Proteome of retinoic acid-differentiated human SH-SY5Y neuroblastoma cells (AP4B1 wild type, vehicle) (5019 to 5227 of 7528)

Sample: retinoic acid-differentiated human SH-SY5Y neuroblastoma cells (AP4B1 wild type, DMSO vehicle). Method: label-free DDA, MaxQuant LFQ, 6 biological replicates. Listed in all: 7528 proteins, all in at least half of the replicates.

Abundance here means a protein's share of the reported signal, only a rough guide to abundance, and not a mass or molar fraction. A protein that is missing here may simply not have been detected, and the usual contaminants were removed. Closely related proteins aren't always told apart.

| Gene name | Description | Amount (ppm) | Detected in |
| --- | --- | --- | --- |
| SLC4A7 | Sodium bicarbonate cotransporter 3 | 14 | 6/6 |
| SALL2 | Sal-like protein 2 | 14 | 6/6 |
| PDE4DIP | Myomegalin | 14 | 6/6 |
| PNISR | Arginine/serine-rich protein PNISR | 14 | 6/6 |
| VEZT | Vezatin | 14 | 6/6 |
| RRM2B | Ribonucleoside-diphosphate reductase subunit M2 B | 14 | 6/6 |
| ING1 | Inhibitor of growth protein 1 | 14 | 6/6 |
| MAN1B1 | Endoplasmic reticulum mannosyl-oligosaccharide 1,2-alpha-mannosidase | 14 | 6/6 |
| BECN1 | Beclin-1 | 14 | 5/6 |
| ABCB8 | Mitochondrial potassium channel ATP-binding subunit | 14 | 6/6 |
| IPO13 | Importin-13 | 14 | 6/6 |
| TDRD3 | Tudor domain-containing protein 3 | 14 | 6/6 |
| ANKRD50 | Ankyrin repeat domain-containing protein 50 | 14 | 6/6 |
| PPP3CC | Serine/threonine-protein phosphatase 2B catalytic subunit gamma isoform | 14 | 6/6 |
| MYO19 | Unconventional myosin-XIX | 14 | 6/6 |
| GPAA1 | GPI-anchor transamidase component GPAA1 | 14 | 6/6 |
| PCLO | Protein piccolo | 14 | 6/6 |
| PALS2 | Protein PALS2 | 14 | 6/6 |
| CBLL1 | E3 ubiquitin-protein ligase Hakai | 14 | 6/6 |
| MOSPD2 | Motile sperm domain-containing protein 2 | 14 | 6/6 |
| IMPACT | Protein IMPACT | 14 | 6/6 |
| TTC8 | Tetratricopeptide repeat protein 8 | 14 | 6/6 |
| NIBAN1 | Protein Niban 1 | 14 | 6/6 |
| METTL1 | tRNA (guanine-N(7)-)-methyltransferase | 14 | 6/6 |
| SPEN | Msx2-interacting protein | 14 | 6/6 |
| DDX49 | Probable ATP-dependent RNA helicase DDX49 | 14 | 6/6 |
| ATAD2B | ATPase family AAA domain-containing protein 2B | 14 | 6/6 |
| SNX15 | Sorting nexin-15 | 14 | 6/6 |
| NUDT4 | Diphosphoinositol polyphosphate phosphohydrolase 2 | 14 | 6/6 |
| DCAF8 | DDB1- and CUL4-associated factor 8 | 14 | 6/6 |
| DERA | Deoxyribose-phosphate aldolase | 14 | 6/6 |
| B4GALT4 | Beta-1,4-galactosyltransferase 4 | 14 | 6/6 |
| MID1IP1 | Mid1-interacting protein 1 | 14 | 6/6 |
| SURF2 | Surfeit locus protein 2 | 14 | 6/6 |
| CDK16 | Cyclin-dependent kinase 16 | 14 | 6/6 |
| ZNF629 | Zinc finger protein 629 | 14 | 6/6 |
| MIER1 | Mesoderm induction early response protein 1 | 14 | 6/6 |
| ZNF787 | Zinc finger protein 787 | 14 | 6/6 |
| CIZ1 | Cip1-interacting zinc finger protein | 14 | 6/6 |
| COA7 | Cytochrome c oxidase assembly factor 7 | 14 | 6/6 |
| FER | Tyrosine-protein kinase Fer | 14 | 6/6 |
| CCNL1 | Cyclin-L1 | 14 | 6/6 |
| UBR3 | E3 ubiquitin-protein ligase UBR3 | 14 | 6/6 |
| MBD2 | Methyl-CpG-binding domain protein 2 | 14 | 6/6 |
| FBXO7 | F-box only protein 7 | 14 | 6/6 |
| GSKIP | GSK3B-interacting protein | 14 | 6/6 |
| RBMX2 | RNA-binding motif protein, X-linked 2 | 14 | 6/6 |
| PTN | Pleiotrophin | 14 | 6/6 |
| CIC | Protein capicua homolog | 14 | 6/6 |
| PPP1R12C | Protein phosphatase 1 regulatory subunit 12C | 14 | 6/6 |
| CBARP | Voltage-dependent calcium channel beta subunit-associated regulatory protein | 14 | 6/6 |
| TECPR1 | Tectonin beta-propeller repeat-containing protein 1 | 14 | 6/6 |
| TUBGCP4 | Gamma-tubulin complex component 4 | 14 | 6/6 |
| TSSC4 | U5 small nuclear ribonucleoprotein TSSC4 | 14 | 6/6 |
| PDLIM4 | PDZ and LIM domain protein 4 | 14 | 6/6 |
| GAB1 | GRB2-associated-binding protein 1 | 14 | 6/6 |
| EVL | Ena/VASP-like protein | 14 | 6/6 |
| SMARCA2 | SWI/SNF-related matrix-associated actin-dependent regulator of chromatin subfamily A member 2 | 14 | 6/6 |
| POLE4 | DNA polymerase epsilon subunit 4 | 13 | 6/6 |
| GCLM | Glutamate--cysteine ligase regulatory subunit | 13 | 6/6 |
| C19orf25 | UPF0449 protein C19orf25 | 13 | 6/6 |
| ATP1B3 | Sodium/potassium-transporting ATPase subunit beta-3 | 13 | 6/6 |
| POLG2 | DNA polymerase subunit gamma-2 | 13 | 6/6 |
| DAG1 | Dystroglycan 1 | 13 | 6/6 |
| KATNB1 | Katanin p80 WD40 repeat-containing subunit B1 | 13 | 6/6 |
| WRN | Bifunctional 3'-5' exonuclease/ATP-dependent helicase WRN | 13 | 5/6 |
| SLC12A4 | Solute carrier family 12 member 4 | 13 | 6/6 |
| CCNDBP1 | Cyclin-D1-binding protein 1 | 13 | 5/6 |
| POLR3F | DNA-directed RNA polymerase III subunit RPC6 | 13 | 6/6 |
| FNDC3B | Fibronectin type III domain-containing protein 3B | 13 | 6/6 |
| DHODH | Dihydroorotate dehydrogenase (quinone), mitochondrial | 13 | 6/6 |
| PANK2 | Pantothenate kinase 2, mitochondrial | 13 | 6/6 |
| WIPF2 | WAS/WASL-interacting protein family member 2 | 13 | 6/6 |
| PTTG2 | Securin-2 | 13 | 6/6 |
| PCLAF | PCNA-associated factor | 13 | 5/6 |
| PLXNB1 | Plexin-B1 | 13 | 6/6 |
| BRAP | BRCA1-associated protein | 13 | 6/6 |
| MAPKAPK5 | MAP kinase-activated protein kinase 5 | 13 | 6/6 |
| VTI1A | Vesicle transport through interaction with t-SNAREs homolog 1A | 13 | 6/6 |
| GTF2H1 | General transcription factor IIH subunit 1 | 13 | 6/6 |
| ZFPL1 | Zinc finger protein-like 1 | 13 | 6/6 |
| XPO6 | Exportin-6 | 13 | 6/6 |
| PNMA1 | Paraneoplastic antigen Ma1 | 13 | 6/6 |
| IMP4 | U3 small nucleolar ribonucleoprotein protein IMP4 | 13 | 6/6 |
| FTSJ1 | tRNA (cytidine(32)/guanosine(34)-2'-O)-methyltransferase | 13 | 6/6 |
| DUSP23 | Dual specificity protein phosphatase 23 | 13 | 6/6 |
| CASP9 | Caspase-9 | 13 | 6/6 |
| JUN | Transcription factor Jun | 13 | 3/6 |
| ZNF622 | Cytoplasmic 60S subunit biogenesis factor ZNF622 | 13 | 6/6 |
| MCF2L | Guanine nucleotide exchange factor DBS | 13 | 6/6 |
| NKIRAS1 | NF-kappa-B inhibitor-interacting Ras-like protein 1 | 13 | 6/6 |
| LMO7 | LIM domain only protein 7 | 13 | 5/6 |
| SMAP2 | Stromal membrane-associated protein 2 | 13 | 6/6 |
| FRYL | Protein furry homolog-like | 13 | 6/6 |
| CLCN6 | H(+)/Cl(-) exchange transporter 6 | 13 | 6/6 |
| PRMT9 | Protein arginine N-methyltransferase 9 | 13 | 6/6 |
| PDCL | Phosducin-like protein | 13 | 6/6 |
| ZWILCH | Protein zwilch homolog | 13 | 6/6 |
| TAF12 | Transcription initiation factor TFIID subunit 12 | 13 | 6/6 |
| KTI12 | Protein KTI12 homolog | 13 | 6/6 |
| MIB1 | E3 ubiquitin-protein ligase MIB1 | 13 | 6/6 |
| ANO8 | Anoctamin-8 | 13 | 6/6 |
| C1orf198 | Uncharacterized protein C1orf198 | 13 | 6/6 |
| NTAN1 | Protein N-terminal asparagine amidohydrolase | 13 | 6/6 |
| HMCES | Abasic site processing protein HMCES | 13 | 6/6 |
| DHTKD1 | 2-oxoadipate dehydrogenase complex component E1 | 13 | 6/6 |
| HAUS1 | HAUS augmin-like complex subunit 1 | 13 | 6/6 |
| PROX1 | Prospero homeobox protein 1 | 13 | 6/6 |
| SCAMP2 | Secretory carrier-associated membrane protein 2 | 13 | 6/6 |
| PIK3CB | Phosphatidylinositol 4,5-bisphosphate 3-kinase catalytic subunit beta isoform | 13 | 6/6 |
| ANKRD16 | Ankyrin repeat domain-containing protein 16 | 13 | 5/6 |
| C1orf174 | UPF0688 protein C1orf174 | 13 | 6/6 |
| ADAM10 | Disintegrin and metalloproteinase domain-containing protein 10 | 13 | 6/6 |
| DIXDC1 | Dixin | 13 | 6/6 |
| ZNF146 | Zinc finger protein OZF | 13 | 6/6 |
| TOMM40L | Mitochondrial import receptor subunit TOM40B | 13 | 6/6 |
| LMBRD2 | G-protein coupled receptor-associated protein LMBRD2 | 13 | 6/6 |
| TTBK1 | Tau-tubulin kinase 1 | 13 | 6/6 |
| EML3 | Echinoderm microtubule-associated protein-like 3 | 13 | 6/6 |
| GPATCH11 | G patch domain-containing protein 11 | 13 | 6/6 |
| FDX1 | Adrenodoxin, mitochondrial | 13 | 6/6 |
| ACBD5 | Acyl-CoA-binding domain-containing protein 5 | 13 | 6/6 |
| XPO4 | Exportin-4 | 13 | 6/6 |
| ANKRD13A | Ankyrin repeat domain-containing protein 13A | 13 | 6/6 |
| HLCS | Biotin--protein ligase | 13 | 6/6 |
| SUOX | Sulfite oxidase, mitochondrial | 13 | 6/6 |
| RSPRY1 | RING finger and SPRY domain-containing protein 1 | 13 | 6/6 |
| CLK4 | Dual specificity protein kinase CLK4 | 13 | 4/6 |
| SDR39U1 | Epimerase family protein SDR39U1 | 13 | 6/6 |
| MARK1 | Serine/threonine-protein kinase MARK1 | 13 | 6/6 |
| STXBP3 | Syntaxin-binding protein 3 | 13 | 6/6 |
| KBTBD4 | Kelch repeat and BTB domain-containing protein 4 | 13 | 6/6 |
| VPS37A | Vacuolar protein sorting-associated protein 37A | 13 | 6/6 |
| UBAC2 | Ubiquitin-associated domain-containing protein 2 | 13 | 6/6 |
| CDH11 | Cadherin-11 | 13 | 6/6 |
| NFKB1 | Nuclear factor NF-kappa-B p105 subunit | 13 | 6/6 |
| CC2D1B | Coiled-coil and C2 domain-containing protein 1B | 13 | 6/6 |
| COQ5 | 2-methoxy-6-polyprenyl-1,4-benzoquinol methylase, mitochondrial | 13 | 6/6 |
| HPS5 | BLOC-2 complex member HPS5 | 13 | 6/6 |
| ADAT1 | tRNA-specific adenosine deaminase 1 | 13 | 6/6 |
| NFU1 | NFU1 iron-sulfur cluster scaffold homolog, mitochondrial | 13 | 6/6 |
| ZNF292 | Zinc finger protein 292 | 13 | 6/6 |
| METTL9 | Protein-L-histidine N-pros-methyltransferase | 13 | 6/6 |
| CC2D1A | Coiled-coil and C2 domain-containing protein 1A | 13 | 6/6 |
| PPFIBP2 | Liprin-beta-2 | 13 | 6/6 |
| C9orf72 | Guanine nucleotide exchange factor C9orf72 | 13 | 6/6 |
| USP4 | Ubiquitin carboxyl-terminal hydrolase 4 | 13 | 6/6 |
| GTPBP10 | GTP-binding protein 10 | 13 | 6/6 |
| ENDOG | Endonuclease G, mitochondrial | 13 | 6/6 |
| TTC3 | E3 ubiquitin-protein ligase TTC3 | 13 | 5/6 |
| VPS13D | Intermembrane lipid transfer protein VPS13D | 13 | 6/6 |
| NSL1 | Kinetochore-associated protein NSL1 homolog | 13 | 6/6 |
| PRPF39 | Pre-mRNA-processing factor 39 | 13 | 6/6 |
| LCMT2 | tRNA wybutosine-synthesizing protein 4 | 13 | 6/6 |
| CARMIL2 | Capping protein, Arp2/3 and myosin-I linker protein 2 | 13 | 6/6 |
| ZNF318 | Zinc finger protein 318 | 13 | 6/6 |
| ZNF280D | Zinc finger protein 280D | 13 | 6/6 |
| RPP38 | Ribonuclease P protein subunit p38 | 13 | 6/6 |
| RPIA | Ribose-5-phosphate isomerase | 13 | 6/6 |
| REXO4 | RNA exonuclease 4 | 13 | 6/6 |
| IFT57 | Intraflagellar transport protein 57 homolog | 13 | 6/6 |
| REEP3 | Receptor expression-enhancing protein 3 | 13 | 6/6 |
| ZC3H11B | Zinc finger CCCH domain-containing protein 11B | 13 | 5/6 |
| NF1 | Neurofibromin | 13 | 6/6 |
| P3H4 | Endoplasmic reticulum protein SC65 | 13 | 6/6 |
| TANK | TRAF family member-associated NF-kappa-B activator | 13 | 6/6 |
| CRTC1 | CREB-regulated transcription coactivator 1 | 13 | 5/6 |
| QKI | KH domain-containing RNA-binding protein QKI | 13 | 6/6 |
| GATM | Glycine amidinotransferase, mitochondrial | 13 | 6/6 |
| ACAD11 | Acyl-CoA dehydrogenase family member 11 | 13 | 6/6 |
| OSGEPL1 | tRNA N6-adenosine threonylcarbamoyltransferase, mitochondrial | 13 | 6/6 |
| SP4 | Transcription factor Sp4 | 13 | 6/6 |
| CD2AP | CD2-associated protein | 13 | 6/6 |
| DECR2 | Peroxisomal 2,4-dienoyl-CoA reductase [(3E)-enoyl-CoA-producing] | 13 | 6/6 |
| MICU2 | Calcium uptake protein 2, mitochondrial | 13 | 6/6 |
| ULK3 | Serine/threonine-protein kinase ULK3 | 13 | 6/6 |
| FBXO30 | F-box only protein 30 | 13 | 6/6 |
| FBXL20 | F-box/LRR-repeat protein 20 | 13 | 6/6 |
| DOP1B | Protein DOP1B | 13 | 6/6 |
| ZKSCAN8 | Zinc finger protein with KRAB and SCAN domains 8 | 13 | 6/6 |
| ATF2 | Cyclic AMP-dependent transcription factor ATF-2 | 13 | 6/6 |
| KEAP1 | Kelch-like ECH-associated protein 1 | 13 | 6/6 |
| ZFP37 | Zinc finger protein 37 homolog | 13 | 6/6 |
| MAP2K7 | Dual specificity mitogen-activated protein kinase kinase 7 | 13 | 6/6 |
| GTF2H4 | General transcription factor IIH subunit 4 | 13 | 6/6 |
| MRM3 | rRNA methyltransferase 3, mitochondrial | 13 | 6/6 |
| AP4E1 | AP-4 complex subunit epsilon-1 | 13 | 6/6 |
| QSOX1 | Sulfhydryl oxidase 1 | 13 | 6/6 |
| MAU2 | MAU2 chromatid cohesion factor homolog | 13 | 6/6 |
| ANAPC10 | Anaphase-promoting complex subunit 10 | 13 | 6/6 |
| ZSCAN18 | Zinc finger and SCAN domain-containing protein 18 | 13 | 6/6 |
| ARMH3 | Armadillo-like helical domain-containing protein 3 | 13 | 6/6 |
| MPC2 | Mitochondrial pyruvate carrier 2 | 13 | 6/6 |
| NOVA1 | RNA-binding protein Nova-1 | 13 | 6/6 |
| PDE4D | 3',5'-cyclic-AMP phosphodiesterase 4D | 13 | 6/6 |
| ANK1 | Ankyrin-1 | 13 | 6/6 |
| MYD88 | Myeloid differentiation primary response protein MyD88 | 13 | 6/6 |
| CCDC32 | Coiled-coil domain-containing protein 32 | 13 | 6/6 |
| MAOB | Amine oxidase [flavin-containing] B | 13 | 6/6 |
| MSANTD2 | Myb/SANT-like DNA-binding domain-containing protein 2 | 13 | 6/6 |
| SCGN | Secretagogin | 13 | 5/6 |
| MPI | Mannose-6-phosphate isomerase | 13 | 6/6 |
| LIG4 | DNA ligase 4 | 13 | 6/6 |
| LRIF1 | Ligand-dependent nuclear receptor-interacting factor 1 | 13 | 6/6 |
| UNC5B | Netrin receptor UNC5B | 13 | 6/6 |
| GALNT7 | N-acetylgalactosaminyltransferase 7 | 13 | 6/6 |
| ATCAY | Caytaxin | 13 | 6/6 |
| RGS12 | Regulator of G-protein signaling 12 | 13 | 6/6 |
| MED21 | Mediator of RNA polymerase II transcription subunit 21 | 13 | 6/6 |